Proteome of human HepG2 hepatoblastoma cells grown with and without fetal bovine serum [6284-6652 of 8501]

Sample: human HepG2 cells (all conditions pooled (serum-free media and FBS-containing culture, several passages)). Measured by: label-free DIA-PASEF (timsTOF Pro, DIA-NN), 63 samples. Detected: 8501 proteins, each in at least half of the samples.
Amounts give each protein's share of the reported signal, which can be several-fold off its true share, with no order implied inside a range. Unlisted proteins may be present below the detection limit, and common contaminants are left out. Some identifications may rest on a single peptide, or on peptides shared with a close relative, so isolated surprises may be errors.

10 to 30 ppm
Lysosomal cobalamin transporter ABCD4 (ABCD4); Protein ABHD14A (ABHD14A); 1-acylglycerol-3-phosphate O-acyltransferase ABHD5 (ABHD5); Tyrosine-protein kinase ABL1 (ABL1); Adrenocortical dysplasia protein homolog (ACD); tRNA-specific adenosine deaminase 2 (ADAT2); Uncharacterized aarF domain-containing protein kinase 5 (ADCK5); Alcohol dehydrogenase 1C (ADH1C); Activity-dependent neuroprotector homeobox protein 2 (ADNP2); Zinc finger protein AEBP2 (AEBP2); Transcription factor Gibbin (AHDC1); Fructose-bisphosphate aldolase B (ALDOB); Centrosome-associated protein ALMS1 (ALMS1); Protein angel homolog 2 (ANGEL2); Ankyrin repeat domain-containing protein 13A (ANKRD13A); Ankyrin repeat domain-containing protein 16 (ANKRD16); Serine/threonine-protein phosphatase 6 regulatory ankyrin repeat subunit C (ANKRD52); AP-5 complex subunit zeta-1 (AP5Z1); Armadillo repeat-containing protein 5 (ARMC5); Cyclic AMP-dependent transcription factor ATF-3 (ATF3); Polyamine-transporting ATPase 13A3 (ATP13A3); Aurora kinase B (AURKB); Beta-1,4-galactosyltransferase 4 (B4GALT4); Transcription regulator protein BACH1 (BACH1).
Bridging integrator 3 (BIN3); Bromodomain and WD repeat-containing protein 1 (BRWD1); Uncharacterized protein C19orf47 (C19orf47); Nuclear nucleic acid-binding protein C1D (C1D); C2 domain-containing protein 2 (C2CD2); C4b-binding protein beta chain (C4BPB); Caspase-4 (CASP4); Coiled-coil domain-containing protein 126 (CCDC126); Coiled-coil domain-containing protein 142 (CCDC142); Codanin-1 (CDAN1); Cyclin-dependent kinase 16 (CDK16); Cysteine-rich DPF motif domain-containing protein 1 (CDPF1); CCAAT/enhancer-binding protein alpha (CEBPA); Centromere protein I (CENPI); Centromere protein N (CENPN); Ceramide synthase 1 (CERS1); Carboxylesterase 3 (CES3); Dual specificity protein kinase CLK2 (CLK2); Dual specificity protein kinase CLK3 (CLK3); Collagen alpha-1(II) chain (COL2A1); Cytoplasmic tRNA 2-thiolation protein 1 (CTU1); Fractalkine (CX3CL1); Cytochrome P450 2U1 (CYP2U1); Death-associated protein kinase 3 (DAPK3).
Phospholipase DDHD1 (DDHD1); Type I iodothyronine deiodinase (DIO1); Disco-interacting protein 2 homolog A (DIP2A); Disks large-associated protein 5 (DLGAP5); Protein kintoun (DNAAF2); DNL-type zinc finger protein (DNLZ); Protein DPCD (DPCD); Putative double homeobox protein 3 (DUX3); ELL-associated factor 1 (EAF1); Protein-lysine N-methyltransferase EEF2KMT (EEF2KMT); RNA polymerase II elongation factor ELL2 (ELL2); ER membrane protein complex subunit 9 (EMC9); Echinoderm microtubule-associated protein-like 3 (EML3); BRCA2-interacting transcriptional repressor EMSY (EMSY); DNA excision repair protein ERCC-6 (ERCC6); Ethanolamine kinase 2 (ETNK2); Envoplakin (EVPL); Protein FAM76B (FAM76B); Protein FAM83D (FAM83D); Protein FAM83G (FAM83G); F-box/LRR-repeat protein 15 (FBXL15); Fibroblast growth factor receptor 1 (FGFR1); Polyphosphoinositide phosphatase (FIG4); 4-galactosyl-N-acetylglucosaminide 3-alpha-L-fucosyltransferase FUT6 (FUT6).
Sodium/potassium-transporting ATPase subunit gamma (FXYD2); GRB2-associated-binding protein 1 (GAB1); FAD-linked sulfhydryl oxidase ALR (GFER); Glutathione hydrolase 7 (GGT7); D-glucuronyl C5-epimerase (GLCE); Glutaredoxin-2, mitochondrial (GLRX2); Geminin (GMNN); GON-4-like protein (GON4L); Vasculin-like protein 1 (GPBP1L1); GPN-loop GTPase 3 (GPN3); Protein Aster-A (GRAMD1A); Histone H2B type 1-A (H2BC1); Histone deacetylase 3 (HDAC3); Histone deacetylase 4 (HDAC4); Hematopoietically-expressed homeobox protein HHEX (HHEX); Hepatocyte nuclear factor 4-gamma (HNF4G); Homer protein homolog 3 (HOMER3); Protein Hook homolog 2 (HOOK2); BLOC-2 complex member HPS5 (HPS5); Heat shock 70 kDa protein 12B (HSPA12B); Mitochondrial inner membrane protease subunit 2 (IMMP2L); Integrin beta-2 (ITGB2); KN motif and ankyrin repeat domain-containing protein 2 (KANK2); Cysteine-rich protein 2-binding protein (KAT14).
Katanin p60 ATPase-containing subunit A-like 1 (KATNAL1); E3 ubiquitin-protein ligase KCMF1 (KCMF1); BTB/POZ domain-containing protein KCTD9 (KCTD9); Uncharacterized protein KIAA1671 (KIAA1671); Krueppel-like factor 3 (KLF3); Kelch-like protein 22 (KLHL22); Histone-lysine N-methyltransferase 2B (KMT2B); Low density lipoprotein receptor adapter protein 1 (LDLRAP1); Leucine-rich repeat-containing G-protein coupled receptor 4 (LGR4); Protein lin-9 homolog (LIN9); Lipoyl amidotransferase LIPT1, mitochondrial (LIPT1); Phosphatidate phosphatase LPIN3 (LPIN3); LysM and putative peptidoglycan-binding domain-containing protein 3 (LYSMD3); Leucine zipper putative tumor suppressor 2 (LZTS2); Mannosyl-oligosaccharide 1,2-alpha-mannosidase IB (MAN1A2); Glycoprotein endo-alpha-1,2-mannosidase (MANEA); Mitogen-activated protein kinase kinase kinase kinase 3 (MAP4K3); MAP7 domain-containing protein 1 (MAP7D1); Mitogen-activated protein kinase 7 (MAPK7); Methyl-CpG-binding domain protein 1 (MBD1); Lactadherin (MFGE8); MIT domain-containing protein 1 (MITD1); Muskelin (MKLN1); Max-like protein X (MLX).
Molybdopterin synthase catalytic subunit (MOCS2); Mpv17-like protein 2 (MPV17L2); E3 ubiquitin-protein ligase MSL2 (MSL2); Mesothelin (MSLN); Metal-response element-binding transcription factor 2 (MTF2); Methylenetetrahydrofolate reductase (NADPH) (MTHFR); Peptide chain release factor 1-like, mitochondrial (MTRF1L); Methionine synthase reductase (MTRR); Multivesicular body subunit 12A (MVB12A); Matrix remodeling-associated protein 8 (MXRA8); NAD kinase (NADK); N-acetyltransferase 8 (NAT8); Neuron navigator 2 (NAV2); Nuclear receptor coactivator 2 (NCOA2); Protein NEDD1 (NEDD1); Neudesin (NENF); Transcriptional repressor NF-X1 (NFX1); NHS-like protein 3 (NHSL3); Nephrocystin-3 (NPHP3); Glucocorticoid receptor (NR3C1); Metalloendopeptidase OMA1, mitochondrial (OMA1); Optineurin (OPTN); Oncostatin-M-specific receptor subunit beta (OSMR); ATPase PAAT (PAAT).
PAN2-PAN3 deadenylation complex subunit PAN3 (PAN3); Protein mono-ADP-ribosyltransferase PARP12 (PARP12); Polycomb group RING finger protein 6 (PCGF6); Programmed cell death protein 2 (PDCD2); Phosphatase and actin regulator 1 (PHACTR1); Pleckstrin homology-like domain family B member 3 (PHLDB3); Phosphatidylinositol 4,5-bisphosphate 3-kinase catalytic subunit alpha isoform (PIK3CA); cAMP-dependent protein kinase inhibitor gamma (PKIG); Phospholipase D2 (PLD2); Pleckstrin homology domain-containing family B member 2 (PLEKHB2); Protein phosphatase 1D (PPM1D); Serine/threonine-protein phosphatase 2B catalytic subunit gamma isoform (PPP3CC); Lysosomal thioesterase PPT2 (PPT2); Protease-associated domain-containing protein 1 (PRADC1); Inactive tyrosine-protein kinase PRAG1 (PRAG1); PR domain zinc finger protein 10 (PRDM10); PR domain zinc finger protein 15 (PRDM15); 5'-AMP-activated protein kinase subunit beta-2 (PRKAB2); Protein kinase C zeta type (PRKCZ); PRKR-interacting protein 1 (PRKRIP1); Proline-rich protein 3 (PRR3); Polypyrimidine tract-binding protein 2 (PTBP2); Receptor-type tyrosine-protein phosphatase mu (PTPRM); Glycogen phosphorylase, muscle form (PYGM).
Ras-related protein Rab-3B (RAB3B); DNA repair protein RAD51 homolog 3 (RAD51C); Ral GTPase-activating protein subunit alpha-2 (RALGAPA2); Rap1 GTPase-activating protein 1 (RAP1GAP); Retinol-binding protein 5 (RBP5); Receptor expression-enhancing protein 3 (REEP3); Zinc finger protein Rlf (RLF); Ribonuclease 4 (RNASE4); E3 ubiquitin-protein ligase RNF126 (RNF126); E3 ubiquitin-protein ligase RNF13 (RNF13); E3 ubiquitin-protein ligase RNF185 (RNF185); RNA-binding region-containing protein 3 (RNPC3); RPA-interacting protein (RPAIN); Ribosomal protein S6 kinase alpha-4 (RPS6KA4); Lysine-specific demethylase 9 (RSBN1); Reticulon-2 (RTN2); RUN and FYVE domain-containing protein 2 (RUFY2); Protein RUFY3 (RUFY3); Serum amyloid A-4 protein (SAA4); Scavenger receptor class F member 2 (SCARF2); Protein-associating with the carboxyl-terminal domain of ezrin (SCYL3); Protein transport protein Sec16B (SEC16B); Selenocysteine insertion sequence-binding protein 2 (SECISBP2); Selenoprotein N (SELENON).
Sestrin-2 (SESN2); Homeobox protein SIX4 (SIX4); S-phase kinase-associated protein 2 (SKP2); Sodium-dependent phosphate transporter 1 (SLC20A1); Sugar phosphate exchanger 3 (SLC37A3); Pre-mRNA-splicing factor SLU7 (SLU7); Small integral membrane protein 15 (SMIM15); Spermine oxidase (SMOX); Sphingomyelin phosphodiesterase 2 (SMPD2); U11/U12 small nuclear ribonucleoprotein 48 kDa protein (SNRNP48); Snurportin-1 (SNUPN); Transcription factor SOX-13 (SOX13); Transcription factor Sp2 (SP2); Spatacsin (SPG11); Sprouty-related, EVH1 domain-containing protein 2 (SPRED2); Protein sprouty homolog 1 (SPRY1); Single-stranded DNA-binding protein 3 (SSBP3); Syntaxin-binding protein 5 (STXBP5); Transcription factor SPT20 homolog (SUPT20H); Surfeit locus protein 2 (SURF2); KICSTOR complex protein SZT2 (SZT2); TAF5-like RNA polymerase II p300/CBP-associated factor-associated factor 65 kDa subunit 5L (TAF5L); Transcription initiation factor TFIID subunit 9B (TAF9B); TBC1 domain family member 8B (TBC1D8B).
T-box transcription factor TBX3 (TBX3); TLE family member 5 (TLE5); Transmembrane channel-like protein 6 (TMC6); DNA topoisomerase 3-beta-1 (TOP3B); TNF receptor-associated factor 6 (TRAF6); Trafficking protein particle complex subunit 10 (TRAPPC10); Tuberin (TSC2); Pre-rRNA-processing protein TSR2 homolog (TSR2); Tetratricopeptide repeat protein 21B (TTC21B); Ubiquitin-ribosomal protein eL40 fusion protein (UBA52); Ubiquitin-like modifier-activating enzyme 7 (UBA7); Protein unc-93 homolog A (UNC93A); Ubiquinol-cytochrome c reductase complex assembly factor 6 (UQCC6); Ubiquitin carboxyl-terminal hydrolase 13 (USP13); Ubiquitin carboxyl-terminal hydrolase 31 (USP31); Ubiquitin carboxyl-terminal hydrolase 4 (USP4); WASH complex subunit 3 (WASHC3); WD repeat and FYVE domain-containing protein 2 (WDFY2); Winged helix repair factor 1 (WHR1); NEDD4-like E3 ubiquitin-protein ligase WWP1 (WWP1); Protein YIF1B (YIF1B); Protein yippee-like 5 (YPEL5); Zinc finger and BTB domain-containing protein 11 (ZBTB11); Zinc finger and BTB domain-containing protein 43 (ZBTB43).
Zinc finger C2HC domain-containing protein 1A (ZC2HC1A); AN1-type zinc finger protein 6 (ZFAND6); Zinc finger FYVE domain-containing protein 1 (ZFYVE1); Zinc finger protein with KRAB and SCAN domains 8 (ZKSCAN8); Zinc finger protein 280C (ZNF280C); Zinc finger protein 740 (ZNF740).

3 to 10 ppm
Protein ABHD13 (ABHD13); Acyl-CoA-binding domain-containing protein 6 (ACBD6); AMMECR1-like protein (AMMECR1L); Adenomatous polyposis coli protein (APC); Rho GTPase-activating protein 27 (ARHGAP27); AT-rich interactive domain-containing protein 4B (ARID4B); LisH domain-containing protein ARMC9 (ARMC9); Armadillo-like helical domain-containing protein 3 (ARMH3); Ankyrin repeat and SOCS box protein 1 (ASB1); ATP synthase mitochondrial F1 complex assembly factor 2 (ATPAF2); BCL-6 corepressor (BCOR); BMP-2-inducible protein kinase (BMP2K); BLOC-1-related complex subunit 6 (BORCS6); BTB/POZ domain-containing protein 2 (BTBD2); UPF0461 protein C5orf24 (C5orf24); UPF0415 protein C7orf25 (C7orf25); Charged multivesicular body protein 2a (CHMP2A); Carbohydrate sulfotransferase 3 (CHST3); Chloride channel protein 2 (CLCN2); CCR4-NOT transcription complex subunit 8 (CNOT8); Coordinator of PRMT5 and differentiation stimulator (COPRS); Ceramide-1-phosphate transfer protein (CPTP); Cysteine-rich motor neuron 1 protein (CRIM1); Casein kinase I isoform epsilon (CSNK1E); DDB1- and CUL4-associated factor 4 (DCAF4); GATOR1 complex protein DEPDC5 (DEPDC5); Diacylglycerol kinase epsilon (DGKE).
Protein C-mannosyl-transferase DPY19L3 (DPY19L3); Segment polarity protein dishevelled homolog DVL-3 (DVL3); Protein ECT2 (ECT2); Mitochondrial enolase superfamily member 1 (ENOSF1); Band 4.1-like protein 4B (EPB41L4B); Coagulation factor XI (F11); Protein FAM76A (FAM76A); F-box only protein 11 (FBXO11); F-box only protein 28 (FBXO28); Ferry endosomal RAB5 effector complex subunit 3 (FERRY3); Folylpolyglutamate synthase, mitochondrial (FPGS); Fucose mutarotase (FUOM); Polypeptide N-acetylgalactosaminyltransferase 10 (GALNT10); GATA zinc finger domain-containing protein 1 (GATAD1); Non-lysosomal glucosylceramidase (GBA2); Glutathione S-transferase Mu 4 (GSTM4); Histone deacetylase 8 (HDAC8); Holliday junction recognition protein (HJURP); Sarcoplasmic reticulum histidine-rich calcium-binding protein (HRC); Interferon-induced helicase C domain-containing protein 1 (IFIH1); Intraflagellar transport protein 25 homolog (IFT25); INO80 complex subunit C (INO80C); Protein Jade-1 (JADE1); Histone acetyltransferase KAT6A (KAT6A); Uncharacterized protein KIAA1143 (KIAA1143); Kinesin-like protein KIF13A (KIF13A); Small kinetochore-associated protein (KNSTRN).
Lipoyl synthase, mitochondrial (LIAS); Serine/threonine-protein kinase LMTK2 (LMTK2); Leucine-rich repeat and IQ domain-containing protein 3 (LRRIQ3); Leucine zipper putative tumor suppressor 3 (LZTS3); Dual specificity mitogen-activated protein kinase kinase 7 (MAP2K7); MBT domain-containing protein 1 (MBTD1); Mediator of RNA polymerase II transcription subunit 13 (MED13); Mediator of RNA polymerase II transcription subunit 9 (MED9); Major facilitator superfamily domain-containing protein 3 (MFSD3); E3 ubiquitin-protein ligase MIB1 (MIB1); Translation initiation factor IF-3, mitochondrial (MTIF3); Phosphatidylinositol-3,5-bisphosphate 3-phosphatase MTMR3 (MTMR3); Mitochondrial ubiquitin ligase activator of NFKB 1 (MUL1); Matrix-remodeling-associated protein 7 (MXRA7); NEDD4-binding protein 2 (N4BP2); Condensin-2 complex subunit D3 (NCAPD3); Condensin-2 complex subunit H2 (NCAPH2); Neurofibromin (NF1); NF-kappa-B inhibitor-like protein 1 (NFKBIL1); Nucleoside diphosphate kinase homolog 7 (NME7); Histone-lysine N-methyltransferase NSD3 (NSD3); Kinetochore-associated protein NSL1 homolog (NSL1); 2-oxoglutarate and iron-dependent oxygenase domain-containing protein 3 (OGFOD3); Choline-phosphate cytidylyltransferase B (PCYT1B); High affinity cAMP-specific and IBMX-insensitive 3',5'-cyclic phosphodiesterase 8A (PDE8A); ATP-dependent 6-phosphofructokinase, muscle type (PFKM); Polyhomeotic-like protein 1 (PHC1).
1-phosphatidylinositol 4,5-bisphosphate phosphodiesterase delta-3 (PLCD3); Pleckstrin homology domain-containing family F member 1 (PLEKHF1); Calcium-independent phospholipase A2-gamma (PNPLA8); Pogo transposable element with KRAB domain (POGK); DNA polymerase iota (POLI); Protein O-mannose kinase (POMK); Glutamine and serine-rich protein 1 (QSER1); Rab11 family-interacting protein 5 (RAB11FIP5); Rab-3A-interacting protein (RAB3IP); Rab GTPase-activating protein 1-like (RABGAP1L); Retinoic acid-induced protein 1 (RAI1); Retinoblastoma-like protein 2 (RBL2); Ral guanine nucleotide dissociation stimulator-like 2 (RGL2); RAB6A-GEF complex partner protein 2 (RGP1); Inactive rhomboid protein 2 (RHBDF2); Inactive tyrosine-protein kinase transmembrane receptor ROR1 (ROR1); Secernin-3 (SCRN3); Selenoprotein P (SELENOP); SH3 domain-binding protein 2 (SH3BP2); Signal-induced proliferation-associated 1-like protein 3 (SIPA1L3); Histone RNA hairpin-binding protein (SLBP); Solute carrier family 12 member 6 (SLC12A6); Solute carrier family 15 member 4 (SLC15A4); Solute carrier family 23 member 1 (SLC23A1); Solute carrier family 2, facilitated glucose transporter member 4 (SLC2A4); Zinc transporter 6 (SLC30A6); Sodium/hydrogen exchanger 6 (SLC9A6).
Solute carrier organic anion transporter family member 2B1 (SLCO2B1); SPARC-related modular calcium-binding protein 1 (SMOC1); Metalloreductase STEAP2 (STEAP2); Syntaxin-10 (STX10); Transcription initiation protein SPT3 homolog (SUPT3H); Transcriptional adapter 3 (TADA3); TATA box-binding protein-associated factor RNA polymerase I subunit D (TAF1D); TBC1 domain family member 8 (TBC1D8); Transmembrane protein 69 (TMEM69); Ubiquitin carboxyl-terminal hydrolase 25 (USP25); UV radiation resistance-associated gene protein (UVRAG); UV-stimulated scaffold protein A (UVSSA); Zinc finger CCHC domain-containing protein 2 (ZCCHC2); Zinc finger protein 316 (ZNF316); Zinc finger protein 592 (ZNF592).